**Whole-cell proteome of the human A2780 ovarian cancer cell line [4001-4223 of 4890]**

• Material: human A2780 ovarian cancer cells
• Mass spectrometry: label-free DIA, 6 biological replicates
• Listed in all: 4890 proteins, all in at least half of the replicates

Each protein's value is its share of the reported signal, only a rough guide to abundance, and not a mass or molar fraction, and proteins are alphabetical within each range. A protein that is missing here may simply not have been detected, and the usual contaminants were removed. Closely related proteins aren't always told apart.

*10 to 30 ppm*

• ABCC3
• ABHD16A
• ACAA1
• ACAD11
• ACAD8
• ACSF3
• AIF1L
• AKT2
• ALG9
• ANAPC5
• ANKMY2
• ANLN
• APOOL
• APP
• ARFGAP3
• ARFGEF2
• ARHGAP10
• ARL2BP
• ATG4B
• ATP11C
• ATP6V0A2
• AUH
• B3GALT6
• BAG5
• BCL9L
• BPHL
• BRD1
• BRD2
• C19orf12
• C1GALT1
• C1orf122
• C5orf24
• C8orf82
• CCNH
• CCZ1B/CCZ1
• CD81
• CDC42BPA
• CDK11A
• CDKN2A
• CDS2
• CENPB
• CEP43
• CHAC2
• CHMP2A
• CHMP4C
• CHURC1
• CISD1
• CLCN7
• CMTM6
• CRBN
• CRTC2
• CSPG4
• DHRS7B
• DNAJB14
• DPYD
• DSCC1
• DYNC2H1
• DYRK1B
• EDEM3
• EEF2K
• EHBP1
• ELMO2
• EMC8
• EPB41
• EPHA7
• EXOC1
• EYA3
• FBXO4
• FNTB
• FRA10AC1
• FSTL1
• FUCA1
• FUNDC2
• FYCO1
• GDAP2
• GFM2
• GLIPR2
• GPC4
• GRB10
• GRK2
• GSTM1/GSTM2/GSTM4
• GTPBP10
• GULP1
• HAUS4
• HAUS5
• HLA-H
• HMBS
• HPCAL1
• HSDL1
• IMPACT
• INTS2
• IREB2
• KGD4
• KIAA2013
• KIN
• KIRREL1
• LIMD1
• LRP10
• LRRC4B
• LRRFIP1
• LTN1
• LYSMD1
• MBIP
• MED15
• METTL16
• MFSD3
• Mgu
• MINK1
• MIOS
• MLST8
• MOCS3
• MPHOSPH10
• MRM1
• MRPL32
• MRPS18C
• MRPS31
• MTCL1
• MTX3
• NFATC2IP
• NFXL1
• NOP10
• NSMCE3
• NT5C3A
• NUDT12
• NUDT14
• NUMBL
• NUSAP1
• NXT2
• OSTF1
• P3H3
• PAXBP1
• PDE6D
• PDLIM2
• PEX11B
• PHF10
• PIP4K2A
• PIP4K2B
• PKLR
• PLIN2
• PLOD2
• POLR2I
• PON2
• PPP1R8
• PRC1
• PRKD2
• PRUNE1
• PTPN6
• QRSL1
• QTRT2
• RAB11FIP1
• RAB24
• RAB3A
• RABEP1
• RABGEF1
• RALGAPB
• RAPH1
• RARS2
• RBM15B
• RBM5
• RFX5
• RIF1
• RMND1
• RNGTT
• RRAS2
• RRM2B
• SAMD1
• SAMD4B
• SARM1
• SCAMP2
• SCYL2
• SDE2
• SESN2
• SETD7
• SLC6A9
• SMARCC1
• SMG9
• SNX16
• SNX7
• SORL1
• SORT1
• SOSTDC1
• SPICE1
• SRFBP1
• SRSF4
• STAT2
• STOM
• STX16
• STX8
• STXBP2
• SUZ12
• SVIL
• TACC3
• TAF5L
• TBC1D17
• TBCEL
• THAP12
• THNSL1
• TIMMDC1
• TMED5
• TMEM209
• TMEM237
• TPX2
• TRAFD1
• TRIM32
• TRIM56
• TSC22D4
• TSPAN6
• TSSC4
• TTC5
• TXNL4A
• UBE2A
• UBE2C
• URB1
• USP13
• VAMP3
• WAC
• WDR54
• WDR55
• XPO6
• XPR1
• YEATS4
• ZBTB10
• ZFYVE16